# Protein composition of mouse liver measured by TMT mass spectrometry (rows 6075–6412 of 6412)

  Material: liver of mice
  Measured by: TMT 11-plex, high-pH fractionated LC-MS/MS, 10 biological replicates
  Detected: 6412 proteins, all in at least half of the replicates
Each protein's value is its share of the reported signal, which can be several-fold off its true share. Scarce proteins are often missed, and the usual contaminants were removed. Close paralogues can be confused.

6075. Polr2h DNA-directed RNA polymerases I, II, and III subunit RPABC3	4.2 ppm
6076. Cstf2t Cleavage stimulation factor subunit 2 tau variant	4.2 ppm
6077. Arhgap23 Rho GTPase-activating protein 23	4.2 ppm
6078. Slc39a11 Zinc transporter ZIP11	4.2 ppm
6079. Sap30l Histone deacetylase complex subunit SAP30L	4.2 ppm
6080. R3hdm2 R3H domain-containing protein 2	4.2 ppm
6081. Fmnl1 Formin-like protein 1	4.1 ppm
6082. Wiz Protein Wiz	4.1 ppm
6083. Cavin3 Caveolae-associated protein 3	4.1 ppm
6084. Tuba8 Tubulin alpha-8 chain	4.1 ppm
6085. Polg DNA polymerase subunit gamma-1	4.1 ppm
6086. Mtg2 GTP binding protein 5, isoform CRA_a	4.1 ppm
6087. Setd2 Histone-lysine N-methyltransferase SETD2	4.1 ppm
6088. Stard3 StAR-related lipid transfer protein 3	4.1 ppm
6089. 2210010C04Rik RIKEN cDNA 2210010C04 gene	4.1 ppm
6090. H2-Ke6 H2-K region expressed gene 6, isoform CRA_a	4.1 ppm
6091. Map1lc3a Microtubule-associated protein 1 light chain 3 alpha	4 ppm
6092. Lmbrd1 Lysosomal cobalamin transport escort protein LMBD1	4 ppm
6093. Ahdc1 Transcription factor Gibbin	4 ppm
6094. Nudt16l1 Tudor-interacting repair regulator protein	4 ppm
6095. Mospd1 Motile sperm domain-containing protein 1	4 ppm
6096. Rab27b RAB27b, member RAS oncogene family	4 ppm
6097. Ube2j2 Ubiquitin-conjugating enzyme E2 J2	4 ppm
6098. Usp30 Ubiquitin carboxyl-terminal hydrolase 30	4 ppm
6099. Cox16 Cytochrome c oxidase assembly protein COX16 homolog, mitochondrial	4 ppm
6100. Ston1 Uncharacterized protein	3.9 ppm
6101. Usp12 Ubiquitin carboxyl-terminal hydrolase 12	3.9 ppm
6102. Mnat1 CDK-activating kinase assembly factor MAT1	3.9 ppm
6103. Cdk17 Cyclin-dependent kinase 17	3.9 ppm
6104. Krt20 Keratin, type I cytoskeletal 20	3.9 ppm
6105. Rapgef2 Rap guanine nucleotide exchange factor 2	3.9 ppm
6106. Rps6ka4 Ribosomal protein S6 kinase alpha-4	3.9 ppm
6107. Serpina1c Alpha-1-antitrypsin 1-3	3.8 ppm
6108. Rad54l2 Helicase ARIP4	3.8 ppm
6109. Timp3 Brain cDNA, clone MNCb-5810, similar to Mus musculus tissue inhibitor of metalloproteinase 3 (Timp3), mRNA	3.8 ppm
6110. Col12a1 Collagen alpha-1(XII) chain	3.8 ppm
6111. Lpcat1 Lysophosphatidylcholine acyltransferase 1	3.8 ppm
6112. Itpkb Kinase	3.8 ppm
6113. Mau2 MAU2 chromatid cohesion factor homolog	3.8 ppm
6114. Fbxl20 F-box/LRR-repeat protein 20	3.8 ppm
6115. Bcar3 Breast cancer anti-estrogen resistance protein 3 homolog	3.8 ppm
6116. Grpel2 GrpE protein homolog 2, mitochondrial	3.7 ppm
6117. Fem1aa Protein fem-1 homolog A-A	3.7 ppm
6118. Fez2 Fasciculation and elongation protein zeta-2	3.7 ppm
6119. Uxt Protein UXT	3.7 ppm
6120. Smtn Smoothelin	3.7 ppm
6121. Msln Mesothelin	3.7 ppm
6122. Tbxas1 Thromboxane-A synthase	3.6 ppm
6123. Epha2 Ephrin type-A receptor 2	3.6 ppm
6124. Proz Vitamin K-dependent protein Z	3.6 ppm
6125. Ankib1 RBR-type E3 ubiquitin transferase	3.6 ppm
6126. Cyp2w1 Cytochrome P450 2W1	3.6 ppm
6127. Bcat2 Branched-chain-amino-acid aminotransferase	3.6 ppm
6128. Nek6 Serine/threonine-protein kinase Nek6	3.6 ppm
6129. Cwc25 Pre-mRNA-splicing factor CWC25 homolog	3.6 ppm
6130. Qpctl Glutaminyl-peptide cyclotransferase-like protein	3.6 ppm
6131. Prnp Major prion protein	3.6 ppm
6132. Trp53rka non-specific serine/threonine protein kinase	3.6 ppm
6133. Mtx3 Metaxin 3	3.6 ppm
6134. Cyp3a16 Cytochrome P450, family 3, subfamily a, polypeptide 16	3.6 ppm
6135. Trim2 Tripartite motif-containing protein 2	3.6 ppm
6136. Limd2 LIM domain-containing protein 2	3.6 ppm
6137. Ogfod3 2-oxoglutarate and iron-dependent oxygenase domain-containing protein 3	3.5 ppm
6138. Nle1 Uncharacterized protein	3.5 ppm
6139. Tubb3 Tubulin beta-3 chain	3.5 ppm
6140. Top1mt DNA topoisomerase I, mitochondrial	3.5 ppm
6141. Nxt1 NTF2-related export protein 1	3.5 ppm
6142. Gpsm2 G-protein-signaling modulator 2	3.5 ppm
6143. Med23 Mediator of RNA polymerase II transcription subunit 23	3.5 ppm
6144. Ranbp6 Ran-binding protein 6	3.5 ppm
6145. Pogz Pogo transposable element with ZNF domain	3.5 ppm
6146. Ighv1-47 Immunoglobulin heavy variable 1-47	3.5 ppm
6147. Rap2b Ras-related protein Rap-2	3.4 ppm
6148. Pgk2 Phosphoglycerate kinase 2	3.4 ppm
6149. Imp3 U3 small nucleolar ribonucleoprotein protein IMP3	3.4 ppm
6150. Mcm7 DNA replication licensing factor MCM7	3.4 ppm
6151. Cmip C-Maf-inducing protein	3.4 ppm
6152. Daxx Uncharacterized protein	3.4 ppm
6153. Ak1 Adenylate kinase isoenzyme 1	3.4 ppm
6154. Mthfsd Methenyltetrahydrofolate synthase domain-containing protein	3.3 ppm
6155. Gimd1 GTPase IMAP family member GIMD1	3.3 ppm
6156. Tppp3 Tubulin polymerization-promoting protein family member 3	3.3 ppm
6157. Synpo Synaptopodin	3.3 ppm
6158. R3hdm4 C030046I01Rik protein	3.3 ppm
6159. Mt1 Metallothionein-1	3.3 ppm
6160. Tpst1 Protein-tyrosine sulfotransferase 1	3.3 ppm
6161. Plpp6 Polyisoprenoid diphosphate/phosphate phosphohydrolase PLPP6	3.3 ppm
6162. Tmem141 Transmembrane protein 141	3.3 ppm
6163. Map4k3 Mitogen-activated protein kinase kinase kinase kinase	3.3 ppm
6164. Coil Coilin	3.3 ppm
6165. Ppcdc Phosphopantothenoylcysteine decarboxylase	3.3 ppm
6166. Alox12 Arachidonate 12-lipoxygenase	3.3 ppm
6167. Znf609 Zinc finger protein 609	3.3 ppm
6168. Apaf1 Apoptotic protease-activating factor 1	3.3 ppm
6169. Rere Arginine-glutamic acid dipeptide repeats protein	3.2 ppm
6170. Cyth2 Cytohesin-2	3.2 ppm
6171. Adgrf5 Adhesion G protein-coupled receptor F5	3.2 ppm
6172. Pcnt Pericentrin	3.2 ppm
6173. Cep131 Centrosomal protein of 131 kDa	3.2 ppm
6174. Cyld Ubiquitin carboxyl-terminal hydrolase CYLD	3.2 ppm
6175. Plcg2 1-phosphatidylinositol 4,5-bisphosphate phosphodiesterase gamma-2	3.1 ppm
6176. Pxdn Peroxidasin homolog (Drosophila)	3.1 ppm
6177. Vma12 Vacuolar ATPase assembly protein VMA12	3.1 ppm
6178. Dhx57 Putative ATP-dependent RNA helicase DHX57	3.1 ppm
6179. Ttc9c Tetratricopeptide repeat protein 9C	3.1 ppm
6180. Trmt61a tRNA (adenine(58)-N(1))-methyltransferase catalytic subunit TRMT61A	3.1 ppm
6181. Pcna Proliferating cell nuclear antigen	3.1 ppm
6182. Tvp23b Golgi apparatus membrane protein TVP23 homolog B	3.1 ppm
6183. Atxn3 Ataxin-3	3.1 ppm
6184. Cul7 Cullin 7	3.1 ppm
6185. Gpr89 Golgi pH regulator	3.1 ppm
6186. Mrpl42 Large ribosomal subunit protein mL42	3.1 ppm
6187. Nsmce3 MFLJ00211 protein	3.1 ppm
6188. Dock10 Dedicator of cytokinesis protein 10	3.1 ppm
6189. Rnf10 Uncharacterized protein	3 ppm
6190. Taf5 Transcription initiation factor TFIID subunit 5	3 ppm
6191. Herpud2 Homocysteine-responsive endoplasmic reticulum-resident ubiquitin-like domain member 2 protein	3 ppm
6192. Angptl6 Angiopoietin-related protein 6	3 ppm
6193. Mndal MndaL	3 ppm
6194. Avpi1 Arginine vasopressin-induced protein 1	3 ppm
6195. Mdn1 Midasin	2.9 ppm
6196. Ppic Peptidyl-prolyl cis-trans isomerase C	2.9 ppm
6197. Zbtb21 Zinc finger and BTB domain-containing 21	2.8 ppm
6198. Cnot6 CCR4-NOT transcription complex subunit 6	2.8 ppm
6199. Tmem115 Transmembrane protein 115	2.8 ppm
6200. Foxa3 Hepatocyte nuclear factor 3-gamma	2.8 ppm
6201. Tmem176b Transmembrane protein 176B	2.8 ppm
6202. A2N494 Aberrantly recombined kappa chain Vk8/J1 region	2.8 ppm
6203. Dgkq Diacylglycerol kinase theta	2.8 ppm
6204. Atp8a1 Phospholipid-transporting ATPase	2.8 ppm
6205. Itpk1 Inositol-tetrakisphosphate 1-kinase	2.8 ppm
6206. Arhgap6 Rho GTPase-activating protein 6	2.8 ppm
6207. Kank3 KN motif and ankyrin repeat domains 3	2.8 ppm
6208. Thap12 52 kDa repressor of the inhibitor of the protein kinase	2.8 ppm
6209. Poll DNA polymerase lambda	2.8 ppm
6210. Cpt1b Uncharacterized protein	2.7 ppm
6211. Pla2r1 Secretory phospholipase A2 receptor	2.7 ppm
6212. Szt2 KICSTOR complex protein SZT2	2.7 ppm
6213. Ppp1r14b Protein phosphatase 1 regulatory subunit 14B	2.7 ppm
6214. Urgcp Up-regulator of cell proliferation	2.7 ppm
6215. Mettl5 rRNA N(6)-adenosine-methyltransferase METTL5	2.7 ppm
6216. Rc3h1 Uncharacterized protein	2.7 ppm
6217. Gm973 Predicted gene 973	2.6 ppm
6218. Yif1b Protein YIF1B	2.6 ppm
6219. Cyp2b13 Cytochrome P450, family 2, subfamily b, polypeptide 13	2.6 ppm
6220. Dvl1 Segment polarity protein dishevelled homolog DVL-1	2.6 ppm
6221. Pip4p2 Type 2 phosphatidylinositol 4,5-bisphosphate 4-phosphatase	2.6 ppm
6222. Gnl3l Guanine nucleotide-binding protein-like 3-like protein	2.6 ppm
6223. Lin9 Protein lin-9 homolog	2.6 ppm
6224. Lrch3 Leucine-rich repeat and calponin homology domain-containing protein 3	2.5 ppm
6225. Usp38 MKIAA1891 protein	2.5 ppm
6226. Rsrp1 Arginine/serine-rich protein 1	2.5 ppm
6227. R3hcc1 R3H and coiled-coil domain-containing protein 1	2.5 ppm
6228. Dnaaf5 Dynein axonemal assembly factor 5	2.5 ppm
6229. Agap1 Arf-GAP with GTPase, ANK repeat and PH domain-containing protein 1	2.5 ppm
6230. Ttc17 Tetratricopeptide repeat protein 17	2.5 ppm
6231. Igk Igk protein	2.5 ppm
6232. Rbm4b RNA-binding protein 4B	2.5 ppm
6233. Mycbp2 E3 ubiquitin-protein ligase MYCBP2	2.5 ppm
6234. Lrrc14 Leucine-rich repeat-containing protein 14	2.4 ppm
6235. Gga3 ADP-ribosylation factor-binding protein GGA3	2.4 ppm
6236. Spen Msx2-interacting protein	2.4 ppm
6237. Arid2 AT-rich interactive domain-containing protein 2	2.4 ppm
6238. Nudt6 Nudt6 protein	2.4 ppm
6239. Clec14a C-type lectin domain family 14 member A	2.4 ppm
6240. Zfyve26 Zinc finger FYVE domain-containing protein 26	2.4 ppm
6241. Pabpc1l Polyadenylate-binding protein 1-like	2.4 ppm
6242. Zcchc7 Zinc finger CCHC domain-containing protein 7	2.4 ppm
6243. Ighv1-26 Immunoglobulin heavy variable 1-26	2.4 ppm
6244. Dmxl2 DmX-like protein 2	2.4 ppm
6245. Ugt1a10 UDP-glucuronosyltransferase	2.4 ppm
6246. Samd4b Protein Smaug homolog 2	2.4 ppm
6247. Tbc1d10b TBC1 domain family member 10B	2.4 ppm
6248. Prkcb Protein kinase C beta type	2.3 ppm
6249. Cyp2c39 Cyp2c39 protein	2.3 ppm
6250. Irak1 Interleukin-1 receptor-associated kinase 1	2.3 ppm
6251. Usp2 Ubiquitin carboxyl-terminal hydrolase 2	2.3 ppm
6252. Pptc7 Protein phosphatase PTC7 homolog	2.3 ppm
6253. Aff4 AF4/FMR2 family member 4	2.3 ppm
6254. Ccdc186 Coiled-coil domain-containing protein 186	2.2 ppm
6255. Gpc6 Glypican-6	2.2 ppm
6256. Epb41l4b Band 4.1-like protein 4B	2.2 ppm
6257. Mettl16 U6 small nuclear RNA (adenine-(43)-N(6))-methyltransferase	2.2 ppm
6258. P01670 Ig kappa chain V-III region PC 6684	2.2 ppm
6259. Tfcp2 Alpha-globin transcription factor CP2	2.2 ppm
6260. Prpf40b PRP40 pre-mRNA processing factor 40 homolog B (Yeast)	2.2 ppm
6261. Tbc1d1 TBC1 domain family member 1	2.1 ppm
6262. Fgr Tyrosine-protein kinase Fgr	2.1 ppm
6263. Myo7a Unconventional myosin-VIIa	2.1 ppm
6264. Mup21 Predicted gene, OTTMUSG00000000231	2.1 ppm
6265. Art3 NAD(P)(+)--arginine ADP-ribosyltransferase	2.1 ppm
6266. Dnajb9 DnaJ homolog subfamily B member 9	2 ppm
6267. Ppp1r13b Apoptosis-stimulating of p53 protein 1	2 ppm
6268. Zfp345 Zinc finger protein 345	2 ppm
6269. Tgfb1i1 Transforming growth factor beta-1-induced transcript 1 protein	2 ppm
6270. Q922M7 Ashwin	2 ppm
6271. Elmo1 MKIAA0281 protein	2 ppm
6272. Ints15 Integrator complex subunit 15	2 ppm
6273. Tuba1a Tubulin alpha-1A chain	2 ppm
6274. Capn5 Uncharacterized protein	2 ppm
6275. Alpl Alkaline phosphatase, tissue-nonspecific isozyme	1.9 ppm
6276. Znf131 Zinc finger protein 131	1.9 ppm
6277. Myo18b Myosin XVIIIb	1.9 ppm
6278. Abhd17c Alpha/beta hydrolase domain-containing protein 17C	1.9 ppm
6279. Tgfbrap1 Transforming growth factor-beta receptor-associated protein 1	1.9 ppm
6280. Mtrf1l Peptide chain release factor 1-like, mitochondrial	1.9 ppm
6281. Myo1g Unconventional myosin-Ig	1.8 ppm
6282. Siae Sialate O-acetylesterase	1.8 ppm
6283. Tle3 MKIAA1547 protein	1.8 ppm
6284. Myo5a Unconventional myosin-Va	1.8 ppm
6285. Alox15 Arachidonate 15-lipoxygenase	1.8 ppm
6286. Rbm19 Probable RNA-binding protein 19	1.8 ppm
6287. Dennd2d DENN domain-containing protein 2D	1.8 ppm
6288. Crebbp CREB-binding protein	1.8 ppm
6289. Atf2 Cyclic AMP-dependent transcription factor ATF-2	1.8 ppm
6290. Ushbp1 Harmonin-binding protein USHBP1	1.8 ppm
6291. Tnrc6c Trinucleotide repeat-containing gene 6C protein	1.8 ppm
6292. Lnx2 Ligand of numb-protein X 2	1.8 ppm
6293. Myo1f Unconventional myosin-If	1.8 ppm
6294. Pgam2 Phosphoglycerate mutase	1.7 ppm
6295. Rpp14 Ribonuclease P 14 subunit (Human)	1.7 ppm
6296. Mindy2 Ubiquitin carboxyl-terminal hydrolase MINDY-2	1.7 ppm
6297. Rapgef6 Rap guanine nucleotide exchange factor (GEF) 6	1.7 ppm
6298. Mettl15 12S rRNA N(4)-cytidine methyltransferase METTL15	1.7 ppm
6299. Glb1l Beta-galactosidase-1-like protein	1.7 ppm
6300. Axin1 Axin-1	1.7 ppm
6301. Crcp DNA-directed RNA polymerase III subunit RPC9	1.7 ppm
6302. Rlim E3 ubiquitin-protein ligase RLIM	1.7 ppm
6303. Tfdp1 Transcription factor Dp-1	1.7 ppm
6304. Il1rn Interleukin-1 receptor antagonist protein	1.6 ppm
6305. Rasa2 Uncharacterized protein	1.6 ppm
6306. Adgrg3 Uncharacterized protein	1.6 ppm
6307. Dus2 tRNA-dihydrouridine(20) synthase [NAD(P)+]-like	1.6 ppm
6308. Nmnat1 Nicotinamide/nicotinic acid mononucleotide adenylyltransferase 1	1.6 ppm
6309. Arhgap10 Rho GTPase-activating protein 10	1.6 ppm
6310. Rap2a Ras-related protein Rap-2a	1.6 ppm
6311. Cbx4 E3 SUMO-protein ligase CBX4	1.6 ppm
6312. Gm11214 Predicted gene 11214	1.6 ppm
6313. Arhgef17 Rho guanine nucleotide exchange factor 17	1.6 ppm
6314. Creb3l3 Cyclic AMP-responsive element-binding protein 3-like protein 3	1.6 ppm
6315. Stn1 CST complex subunit STN1	1.6 ppm
6316. Cib1 Calcium and integrin-binding protein 1	1.6 ppm
6317. Sfn 14-3-3 protein sigma	1.6 ppm
6318. Cep290 Centrosomal protein of 290 kDa	1.5 ppm
6319. Fam241b Uncharacterized protein FAM241B	1.5 ppm
6320. Sgf29 SAGA-associated factor 29	1.5 ppm
6321. Q3TTL0 Uncharacterized protein C3orf38 homolog	1.5 ppm
6322. Thada tRNA (32-2'-O)-methyltransferase regulator THADA	1.5 ppm
6323. Man2a2 Alpha-mannosidase	1.5 ppm
6324. Iqca1l IQ and AAA domain-containing protein 1-like	1.5 ppm
6325. Gmeb1 Uncharacterized protein	1.5 ppm
6326. Pdha2 Pyruvate dehydrogenase E1 component subunit alpha, testis-specific form, mitochondrial	1.4 ppm
6327. Polr2l DNA-directed RNA polymerases I, II, and III subunit RPABC5	1.4 ppm
6328. Eif1b Eukaryotic translation initiation factor 1b	1.4 ppm
6329. Taf1 Transcription initiation factor TFIID subunit	1.4 ppm
6330. Lyst Lysosomal trafficking regulator, isoform CRA_a	1.4 ppm
6331. Prex1 Phosphatidylinositol-3,4, 5-trisphosphate-dependent Rac exchange factor 1	1.4 ppm
6332. Sun1 SUN domain-containing protein 1	1.4 ppm
6333. Abcb5 ATP-binding cassette sub-family B member 5	1.4 ppm
6334. Shf SH2 domain-containing adapter protein F	1.4 ppm
6335. Zc3h10 Zinc finger CCCH domain-containing protein 10	1.3 ppm
6336. Grb10 Growth factor receptor-bound protein 10	1.3 ppm
6337. Camsap1 Calmodulin-regulated spectrin-associated protein 1	1.3 ppm
6338. Rnf130 E3 ubiquitin-protein ligase RNF130	1.3 ppm
6339. Arap3 Arf-GAP with Rho-GAP domain, ANK repeat and PH domain-containing protein 3	1.3 ppm
6340. Abcc4 ATP-binding cassette, sub-family C (CFTR/MRP), member 4	1.3 ppm
6341. Map4k2 Mitogen-activated protein kinase kinase kinase kinase 2	1.2 ppm
6342. Mpp7 MAGUK p55 subfamily member 7	1.2 ppm
6343. Pja2 E3 ubiquitin-protein ligase Praja-2	1.2 ppm
6344. Heatr6 HEAT repeat-containing protein 6	1.2 ppm
6345. Insrr Insulin receptor-related protein	1.2 ppm
6346. Orm2 Alpha-1-acid glycoprotein 2	1.2 ppm
6347. Rab11a RAB11a, member RAS oncogene family	1.2 ppm
6348. A1E2B8 Inducible heat shock protein 70	1.2 ppm
6349. Ptprb Protein tyrosine phosphatase, receptor type, B, isoform CRA_b	1.1 ppm
6350. Hck Tyrosine-protein kinase	1.1 ppm
6351. Mast4 Microtubule-associated serine/threonine-protein kinase 4	1.1 ppm
6352. Jak2 Tyrosine-protein kinase JAK2	1.1 ppm
6353. Ugt2b37 UDP-glucuronosyltransferase	1.1 ppm
6354. Narf Nuclear prelamin A recognition factor	1.1 ppm
6355. Ipmk Kinase	1 ppm
6356. Odf2 Outer dense fiber protein 2	1 ppm
6357. Ube2d1 Ubiquitin-conjugating enzyme E2 D1	1 ppm
6358. Fpgt Fucose-1-phosphate guanylyltransferase	1 ppm
6359. Smyd3 Histone-lysine N-methyltransferase	0.97 ppm
6360. Ap4b1 AP complex subunit beta	0.97 ppm
6361. Dctpp1 dCTP pyrophosphatase 1	0.96 ppm
6362. Fbp2 Uncharacterized protein	0.96 ppm
6363. Ccnl2 Cyclin-L2	0.94 ppm
6364. Ring1 Ring finger protein 1	0.94 ppm
6365. Lrrc1 MKIAA4018 protein	0.85 ppm
6366. Ppp2r5c Serine/threonine-protein phosphatase 2A 56 kDa regulatory subunit gamma isoform	0.84 ppm
6367. Iqsec2 IQ motif and SEC7 domain-containing protein 2	0.84 ppm
6368. Cetn3 Centrin 3	0.81 ppm
6369. Pus7l Pseudouridylate synthase PUS7L	0.8 ppm
6370. Tmem238 Transmembrane protein 238	0.77 ppm
6371. Edem1 alpha-1,2-Mannosidase	0.77 ppm
6372. Prkab2 5'-AMP-activated protein kinase subunit beta-2	0.74 ppm
6373. Polr3c DNA-directed RNA polymerase III subunit RPC3	0.74 ppm
6374. Ces2f Carboxylic ester hydrolase	0.74 ppm
6375. Ptp4a1 Protein tyrosine phosphatase type IVA 1	0.73 ppm
6376. Baz2a Bromodomain adjacent to zinc finger domain protein 2A	0.7 ppm
6377. Sp3 Transcription factor Sp3	0.69 ppm
6378. Scoc Short coiled-coil protein	0.69 ppm
6379. Sp4 Transcription factor Sp4	0.67 ppm
6380. Sult2a2 Sulfotransferase	0.62 ppm
6381. Cyria CYFIP-related Rac1 interactor A	0.61 ppm
6382. Q3U452 ATP synthase subunit alpha	0.58 ppm
6383. Kif13a Kinesin-like protein KIF13A	0.58 ppm
6384. mKIAA1021 Phospholipid-transporting ATPase	0.55 ppm
6385. Gsta2 Glutathione S-transferase A2	0.54 ppm
6386. Plekhg5 Pleckstrin homology domain-containing family G member 5	0.54 ppm
6387. F8 Coagulation factor VIII	0.52 ppm
6388. Tnfaip1 BTB/POZ domain-containing adapter for CUL3-mediated RhoA degradation protein 2	0.46 ppm
6389. Stk26 Uncharacterized protein	0.43 ppm
6390. Lrrc58 Leucine-rich repeat-containing protein 58	0.43 ppm
6391. Plxnd1 Plexin-D1	0.4 ppm
6392. Chd5 Chromodomain-helicase-DNA-binding protein 5	0.37 ppm
6393. Crppa D-ribitol-5-phosphate cytidylyltransferase	0.35 ppm
6394. Ppp1r9b Neurabin-2	0.34 ppm
6395. Pcbp3 Poly(rC)-binding protein 3	0.33 ppm
6396. Cyp2d11 Cytochrome P450 2D11	0.32 ppm
6397. Gm5580 Predicted pseudogene 5580	0.31 ppm
6398. Nat1 Arylamine N-acetyltransferase 1	0.3 ppm
6399. Mark1 Non-specific serine/threonine protein kinase	0.29 ppm
6400. Clic5 Chloride intracellular channel protein 5	0.29 ppm
6401. Tlk1 Serine/threonine-protein kinase tousled-like 1	0.27 ppm
6402. Fcgr3 Fc gamma receptor III	0.26 ppm
6403. Mcts2 Malignant T-cell-amplified sequence 2	0.25 ppm
6404. Setx Probable helicase senataxin	0.24 ppm
6405. Kifap3 Kinesin-associated protein 3	0.24 ppm
6406. Cyp4f16 Cytochrome P450 CYP4F16	0.2 ppm
6407. Ogdhl Oxoglutarate dehydrogenase-like	0.2 ppm
6408. Cyp3a41a Cytochrome P450 3A41	0.2 ppm
6409. Gse1 Genetic suppressor element 1	0.2 ppm
6410. Ctnna3 Alpha-T-catenin	0.16 ppm
6411. 4930433I11Rik RIKEN cDNA 4930433I11 gene	0.16 ppm
6412. Gm14214 Predicted gene 14214	0.12 ppm